**Bordetella pertussis BP3037, DM2 domain-containing protein [Q7VUP1]**

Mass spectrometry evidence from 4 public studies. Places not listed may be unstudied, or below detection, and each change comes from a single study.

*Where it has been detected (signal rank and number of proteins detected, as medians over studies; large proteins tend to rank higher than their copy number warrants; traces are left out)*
* cultured cells  rank 420 of 1500 (4 studies, 270 to 910)

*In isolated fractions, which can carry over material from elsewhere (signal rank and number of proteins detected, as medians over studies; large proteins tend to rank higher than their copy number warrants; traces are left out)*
* cultured cells, culture medium  rank 200 of 710 (1 study)

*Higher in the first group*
* Bordetella pertussis Tohama I cultured in Steiner-Scholte medium | hfq deletion vs wild type, both in iron-depleted medium | quantified only in hfq mutant iron-depleted (n=4)
* Bordetella pertussis Tohama I cultured in Steiner-Scholte medium | iron-depleted vs iron-replete medium, hfq mutant | quantified only in hfq mutant iron-depleted (n=4)

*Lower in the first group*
* Bordetella pertussis Tohama I cultured in Steiner-Scholte medium | hfq deletion vs wild type, both in iron-replete medium | quantified only in WT iron-replete (n=4)
* Bordetella pertussis Tohama I cultured in Steiner-Scholte medium | iron-depleted vs iron-replete medium, wild type | quantified only in WT iron-replete (n=4)
* TCA-precipitated culture supernatant of Bordetella pertussis Tohama I grown in Stainer-Scholte medium | JN1 rplN 5'-UTR mutant vs wild type | 1.9-fold (n=3)